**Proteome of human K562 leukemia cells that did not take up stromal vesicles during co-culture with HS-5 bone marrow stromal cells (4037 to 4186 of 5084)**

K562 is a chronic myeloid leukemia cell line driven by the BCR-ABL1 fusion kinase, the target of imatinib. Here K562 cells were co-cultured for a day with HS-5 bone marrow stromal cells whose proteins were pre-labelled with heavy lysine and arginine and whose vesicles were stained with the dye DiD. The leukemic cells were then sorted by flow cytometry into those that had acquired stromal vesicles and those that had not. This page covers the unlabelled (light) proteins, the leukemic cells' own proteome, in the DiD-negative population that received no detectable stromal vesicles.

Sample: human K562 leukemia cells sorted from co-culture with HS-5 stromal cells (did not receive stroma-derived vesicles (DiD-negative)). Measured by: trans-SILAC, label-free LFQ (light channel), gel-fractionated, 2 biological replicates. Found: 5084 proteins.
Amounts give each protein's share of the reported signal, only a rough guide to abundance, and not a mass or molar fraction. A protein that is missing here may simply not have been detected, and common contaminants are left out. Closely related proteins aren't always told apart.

4037. Methionine--tRNA ligase, mitochondrial (MARS2) [Q96GW9] | 3.6 ppm
4038. CCR4-NOT transcription complex subunit 8 (CNOT8) [Q9UFF9] | 3.6 ppm, found in 1 of 2
4039. Armadillo repeat-containing X-linked protein 3 (ARMCX3) [Q9UH62] | 3.6 ppm
4040. Nck-associated protein 1-like (NCKAP1L) [P55160] | 3.6 ppm
4041. Creatine kinase U-type, mitochondrial (CKMT1A) [P12532] | 3.6 ppm
4042. Glycylpeptide N-tetradecanoyltransferase 2 (NMT2) [O60551] | 3.6 ppm
4043. Zinc finger protein 384 (ZNF384) [Q8TF68] | 3.6 ppm
4044. Sequestosome-1 (SQSTM1) [Q13501] | 3.6 ppm
4045. Immunity-related GTPase family Q protein (IRGQ) [Q8WZA9] | 3.6 ppm
4046. tRNA-splicing endonuclease subunit Sen15 (TSEN15) [Q8WW01] | 3.6 ppm, found in 1 of 2
4047. Kinesin-associated protein 3 (KIFAP3) [Q92845] | 3.5 ppm
4048. E3 ubiquitin-protein ligase RNF181 (RNF181) [Q9P0P0] | 3.5 ppm, found in 1 of 2
4049. Programmed cell death protein 2 (PDCD2) [Q16342] | 3.5 ppm
4050. Iron-sulfur cluster assembly factor IBA57, mitochondrial (IBA57) [Q5T440] | 3.5 ppm, found in 1 of 2
4051. tRNA (guanine(10)-N(2))-methyltransferase TRMT11 (TRMT11) [Q7Z4G4] | 3.5 ppm
4052. Tight junction protein 2 (TJP2) [Q9UDY2] | 3.5 ppm
4053. Phosphatidylcholine transfer protein (PCTP) [Q9UKL6] | 3.5 ppm
4054. BBSome complex member BBS1 (BBS1) [Q8NFJ9] | 3.5 ppm, found in 1 of 2
4055. Ribonuclease P/MRP protein subunit POP5 (POP5) [Q969H6] | 3.5 ppm, found in 1 of 2
4056. Elongator complex protein 5 (ELP5) [Q8TE02] | 3.5 ppm
4057. Protein FAM118A (FAM118A) [Q9NWS6] | 3.5 ppm
4058. Golgi phosphoprotein 3-like (GOLPH3L) [Q9H4A5] | 3.5 ppm, found in 1 of 2
4059. Mitochondrial glutathione transporter SLC25A40 (SLC25A40) [Q8TBP6] | 3.5 ppm, found in 1 of 2
4060. Cytochrome c oxidase assembly factor 1 homolog (COA1) [Q9GZY4] | 3.5 ppm, found in 1 of 2
4061. Diphosphoinositol polyphosphate phosphohydrolase 1 (NUDT3) [O95989] | 3.4 ppm, found in 1 of 2
4062. Phosphatidylinositol-3,5-bisphosphate 3-phosphatase MTMR6 (MTMR6) [Q9Y217] | 3.4 ppm
4063. Succinate dehydrogenase [ubiquinone] cytochrome b small subunit, mitochondrial (SDHD) [O14521] | 3.4 ppm
4064. Elongation factor-like GTPase 1 (EFL1) [Q7Z2Z2] | 3.4 ppm
4065. CMP-N-acetylneuraminate-beta-galactosamide-alpha-2,3-sialyltransferase 2 (ST3GAL2) [Q16842] | 3.4 ppm, found in 1 of 2
4066. ATP-binding cassette sub-family C member 5 (ABCC5) [O15440] | 3.4 ppm, found in 1 of 2
4067. Endoribonuclease YbeY (YBEY) [P58557] | 3.4 ppm
4068. Serine dehydratase-like (SDSL) [Q96GA7] | 3.4 ppm
4069. Breast cancer metastasis-suppressor 1 (BRMS1) [Q9HCU9] | 3.4 ppm
4070. Mediator of RNA polymerase II transcription subunit 7 (MED7) [O43513] | 3.4 ppm, found in 1 of 2
4071. Cyclin-dependent kinase-like 2 (CDKL2) [Q92772] | 3.4 ppm, found in 1 of 2
4072. Centriole and centriolar satellite protein OFD1 (OFD1) [O75665] | 3.4 ppm
4073. Tetratricopeptide repeat protein 19, mitochondrial (TTC19) [Q6DKK2] | 3.4 ppm, found in 1 of 2
4074. Histo-blood group ABO system transferase (ABO) [P16442] | 3.4 ppm, found in 1 of 2
4075. Lysophospholipase D GDPD1 (GDPD1) [Q8N9F7] | 3.4 ppm
4076. Probable E3 ubiquitin-protein ligase IRF2BPL (IRF2BPL) [Q9H1B7] | 3.4 ppm, found in 1 of 2
4077. Segment polarity protein dishevelled homolog DVL-3 (DVL3) [Q92997] | 3.4 ppm
4078. Apoptotic protease-activating factor 1 (APAF1) [O14727] | 3.4 ppm
4079. PX domain-containing protein kinase-like protein (PXK) [Q7Z7A4] | 3.4 ppm
4080. DIS3-like exonuclease 1 (DIS3L) [Q8TF46] | 3.4 ppm
4081. E3 ubiquitin-protein ligase RNF216 (RNF216) [Q9NWF9] | 3.4 ppm, found in 1 of 2
4082. Microtubule-associated serine/threonine-protein kinase 2 (MAST2) [Q6P0Q8] | 3.4 ppm, found in 1 of 2
4083. Cathepsin S (CTSS) [P25774] | 3.4 ppm, found in 1 of 2
4084. Fidgetin-like protein 1 (FIGNL1) [Q6PIW4] | 3.4 ppm, found in 1 of 2
4085. Death domain-containing protein CRADD (CRADD) [P78560] | 3.4 ppm
4086. TBC1 domain family member 31 (TBC1D31) [Q96DN5] | 3.3 ppm, found in 1 of 2
4087. Endothelin-converting enzyme 1 (ECE1) [P42892] | 3.3 ppm, found in 1 of 2
4088. E3 ubiquitin-protein ligase TRIM56 (TRIM56) [Q9BRZ2] | 3.3 ppm, found in 1 of 2
4089. Protein misato homolog 1 (MSTO1) [Q9BUK6] | 3.3 ppm
4090. E3 SUMO-protein ligase PIAS1 (PIAS1) [O75925] | 3.3 ppm, found in 1 of 2
4091. Protection of telomeres protein 1 (POT1) [Q9NUX5] | 3.3 ppm
4092. Nitric oxide synthase-interacting protein (NOSIP) [Q9Y314] | 3.3 ppm, found in 1 of 2
4093. Succinate-semialdehyde dehydrogenase, mitochondrial (ALDH5A1) [P51649] | 3.3 ppm, found in 1 of 2
4094. HAUS augmin-like complex subunit 3 (HAUS3) [Q68CZ6] | 3.3 ppm, found in 1 of 2
4095. Transmembrane protein 168 (TMEM168) [Q9H0V1] | 3.3 ppm, found in 1 of 2
4096. Major centromere autoantigen B (CENPB) [P07199] | 3.3 ppm
4097. Serine/threonine-protein kinase Chk2 (CHEK2) [O96017] | 3.3 ppm, found in 1 of 2
4098. [F-actin]-monooxygenase MICAL3 (MICAL3) [Q7RTP6] | 3.3 ppm, found in 1 of 2
4099. COMM domain-containing protein 5 (COMMD5) [Q9GZQ3] | 3.3 ppm, found in 1 of 2
4100. UPF0538 protein C2orf76 (C2orf76) [Q3KRA6] | 3.3 ppm, found in 1 of 2
4101. Forkhead box protein P1 (FOXP1) [Q9H334] | 3.3 ppm
4102. Copper homeostasis protein cutC homolog (CUTC) [Q9NTM9] | 3.3 ppm, found in 1 of 2
4103. Dehydrogenase/reductase SDR family member 1 (DHRS1) [Q96LJ7] | 3.3 ppm, found in 1 of 2
4104. Divergent protein kinase domain 2A (DIPK2A) [Q8NDZ4] | 3.3 ppm
4105. Protein FAM3A (FAM3A) [P98173] | 3.2 ppm, found in 1 of 2
4106. Coiled-coil domain-containing protein 6 (CCDC6) [Q16204] | 3.2 ppm
4107. Protein PAXX (PAXX) [Q9BUH6] | 3.2 ppm
4108. tRNA endonuclease ANKZF1 (ANKZF1) [Q9H8Y5] | 3.2 ppm
4109. Bifunctional polynucleotide phosphatase/kinase (PNKP) [Q96T60] | 3.2 ppm
4110. Polyamine-modulated factor 1 (PMF1) [Q6P1K2] | 3.2 ppm, found in 1 of 2
4111. Zinc finger protein 574 (ZNF574) [Q6ZN55] | 3.2 ppm
4112. Exostosin-2 (EXT2) [Q93063] | 3.2 ppm, found in 1 of 2
4113. RRP15-like protein (RRP15) [Q9Y3B9] | 3.2 ppm, found in 1 of 2
4114. Histone acetyltransferase KAT2A (KAT2A) [Q92830] | 3.2 ppm
4115. Mitochondrial import inner membrane translocase subunit Tim22 (TIMM22) [Q9Y584] | 3.2 ppm, found in 1 of 2
4116. Intercellular adhesion molecule 2 (ICAM2) [P13598] | 3.2 ppm, found in 1 of 2
4117. DnaJ homolog subfamily C member 2 (DNAJC2) [Q99543] | 3.2 ppm, found in 1 of 2
4118. E3 ubiquitin-protein ligase RNF138 (RNF138) [Q8WVD3] | 3.2 ppm
4119. Oxysterol-binding protein-related protein 11 (OSBPL11) [Q9BXB4] | 3.2 ppm
4120. PAX-interacting protein 1 (PAXIP1) [Q6ZW49] | 3.2 ppm
4121. Transmembrane emp24 domain-containing protein 3 (TMED3) [Q9Y3Q3] | 3.1 ppm
4122. Reticulon-2 (RTN2) [O75298] | 3.1 ppm
4123. Endoplasmic reticulum junction formation protein lunapark (LNPK) [Q9C0E8] | 3.1 ppm, found in 1 of 2
4124. Anaphase-promoting complex subunit 10 (ANAPC10) [Q9UM13] | 3.1 ppm, found in 1 of 2
4125. RNA polymerase II elongation factor ELL (ELL) [P55199] | 3.1 ppm
4126. Volume-regulated anion channel subunit LRRC8C (LRRC8C) [Q8TDW0] | 3.1 ppm
4127. Protein WWC2 (WWC2) [Q6AWC2] | 3.1 ppm, found in 1 of 2
4128. Metal transporter CNNM3 (CNNM3) [Q8NE01] | 3.1 ppm, found in 1 of 2
4129. Snurportin-1 (SNUPN) [O95149] | 3.1 ppm, found in 1 of 2
4130. ER membrane protein complex subunit 10 (EMC10) [Q5UCC4] | 3.1 ppm, found in 1 of 2
4131. Telomerase-binding protein EST1A (SMG6) [Q86US8] | 3.1 ppm, found in 1 of 2
4132. Charged multivesicular body protein 1b (CHMP1B) [Q7LBR1] | 3.1 ppm, found in 1 of 2
4133. E3 ubiquitin-protein ligase RNF139 (RNF139) [Q8WU17] | 3.1 ppm, found in 1 of 2
4134. Gasdermin-A (GSDMA) [Q96QA5] | 3.1 ppm
4135. Probable ATP-dependent RNA helicase DHX34 (DHX34) [Q14147] | 3.1 ppm, found in 1 of 2
4136. Mitochondrial inner membrane protease ATP23 homolog (ATP23) [Q9Y6H3] | 3.1 ppm
4137. Torsin-2A (TOR2A) [Q5JU69] | 3.1 ppm, found in 1 of 2
4138. Microtubule-associated protein RP/EB family member 3 (MAPRE3) [Q9UPY8] | 3.1 ppm
4139. HAUS augmin-like complex subunit 7 (HAUS7) [Q99871] | 3.1 ppm, found in 1 of 2
4140. GrpE protein homolog 2, mitochondrial (GRPEL2) [Q8TAA5] | 3.1 ppm
4141. Lysosomal membrane ascorbate-dependent ferrireductase CYB561A3 (CYB561A3) [Q8NBI2] | 3.1 ppm, found in 1 of 2
4142. TAF5-like RNA polymerase II p300/CBP-associated factor-associated factor 65 kDa subunit 5L (TAF5L) [O75529] | 3.1 ppm, found in 1 of 2
4143. Zinc finger protein 687 (ZNF687) [Q8N1G0] | 3.1 ppm
4144. Collagen alpha-1(XVIII) chain (COL18A1) [P39060] | 3.1 ppm, found in 1 of 2
4145. Autophagy-related protein 2 homolog A (ATG2A) [Q2TAZ0] | 3.1 ppm
4146. 5-taurinomethyluridine-[tRNA] synthase subunit MTO1, mitochondrial (MTO1) [Q9Y2Z2] | 3 ppm, found in 1 of 2
4147. Cullin-associated NEDD8-dissociated protein 2 (CAND2) [O75155] | 3 ppm, found in 1 of 2
4148. Chondroitin sulfate glucuronyltransferase (CHPF2) [Q9P2E5] | 3 ppm
4149. Heat shock factor-binding protein 1 (HSBP1) [O75506] | 3 ppm
4150. DNA/RNA-binding protein KIN17 (KIN) [O60870] | 3 ppm, found in 1 of 2
4151. Probable E3 ubiquitin-protein ligase HECTD4 (HECTD4) [Q9Y4D8] | 3 ppm
4152. Bridge-like lipid transfer protein family member 2 (BLTP2) [Q14667] | 3 ppm, found in 1 of 2
4153. Dedicator of cytokinesis protein 6 (DOCK6) [Q96HP0] | 3 ppm, found in 1 of 2
4154. Phosphatidate cytidylyltransferase 2 (CDS2) [O95674] | 3 ppm, found in 1 of 2
4155. DNA-binding protein SATB2 (SATB2) [Q9UPW6] | 3 ppm, found in 1 of 2
4156. Rho guanine nucleotide exchange factor 7 (ARHGEF7) [Q14155] | 3 ppm, found in 1 of 2
4157. WD repeat-containing protein 35 (WDR35) [Q9P2L0] | 3 ppm, found in 1 of 2
4158. CTD nuclear envelope phosphatase 1 (CTDNEP1) [O95476] | 3 ppm, found in 1 of 2
4159. Mitochondrial inner membrane protein Mpv17 (MPV17) [P39210] | 3 ppm, found in 1 of 2
4160. Integrator complex assembly factor WDR73 (WDR73) [Q6P4I2] | 3 ppm, found in 1 of 2
4161. Dehydrogenase/reductase SDR family member 4 (DHRS4) [Q9BTZ2] | 2.9 ppm, found in 1 of 2
4162. Proline-serine-threonine phosphatase-interacting protein 2 (PSTPIP2) [Q9H939] | 2.9 ppm, found in 1 of 2
4163. Methylsterol monooxygenase 1 (MSMO1) [Q15800] | 2.9 ppm, found in 1 of 2
4164. Testis-expressed protein 264 (TEX264) [Q9Y6I9] | 2.9 ppm, found in 1 of 2
4165. B-cell lymphoma/leukemia 10 (BCL10) [O95999] | 2.9 ppm
4166. Diphthine--ammonia ligase (DPH6) [Q7L8W6] | 2.9 ppm
4167. Kynurenine--oxoglutarate transaminase 1 (KYAT1) [Q16773] | 2.9 ppm, found in 1 of 2
4168. NEDD4-like E3 ubiquitin-protein ligase WWP2 (WWP2) [O00308] | 2.9 ppm
4169. Inositol 1,4,5-trisphosphate-gated calcium channel ITPR2 (ITPR2) [Q14571] | 2.9 ppm, found in 1 of 2
4170. Histone acetyltransferase KAT8 (KAT8) [Q9H7Z6] | 2.9 ppm, found in 1 of 2
4171. F-box/WD repeat-containing protein 11 (FBXW11) [Q9UKB1] | 2.9 ppm, found in 1 of 2
4172. Nuclear cap-binding protein subunit 3 (NCBP3) [Q53F19] | 2.9 ppm
4173. Citron Rho-interacting kinase (CIT) [O14578] | 2.9 ppm
4174. MICOS complex subunit MIC10 (MICOS10) [Q5TGZ0] | 2.9 ppm, found in 1 of 2
4175. Hepatoma-derived growth factor-related protein 2 (HDGFL2) [Q7Z4V5] | 2.9 ppm, found in 1 of 2
4176. UMP-CMP kinase 2, mitochondrial (CMPK2) [Q5EBM0] | 2.9 ppm, found in 1 of 2
4177. Ribosome-recycling factor, mitochondrial (MRRF) [Q96E11] | 2.9 ppm, found in 1 of 2
4178. 6-phosphofructo-2-kinase/fructose-2,6-bisphosphatase 4 (PFKFB4) [Q16877] | 2.9 ppm, found in 1 of 2
4179. Calcipressin-1 (RCAN1) [E9PDJ2] | 2.9 ppm, found in 1 of 2
4180. Nuclear envelope pore membrane protein POM 121C (POM121C/POM121/POM121B) [A8CG34] | 2.9 ppm, found in 1 of 2
4181. Rap guanine nucleotide exchange factor 6 (RAPGEF6) [Q8TEU7] | 2.9 ppm, found in 1 of 2
4182. COMM domain-containing protein 8 (COMMD8) [Q9NX08] | 2.9 ppm, found in 1 of 2
4183. Poly(A) RNA polymerase GLD2 (TENT2) [Q6PIY7] | 2.9 ppm
4184. Phosphatidylinositol N-acetylglucosaminyltransferase subunit Q (PIGQ) [Q9BRB3] | 2.8 ppm, found in 1 of 2
4185. E3 ubiquitin-protein ligase RNF170 (RNF170) [Q96K19] | 2.8 ppm
4186. Rab-interacting lysosomal protein (RILP) [Q96NA2] | 2.8 ppm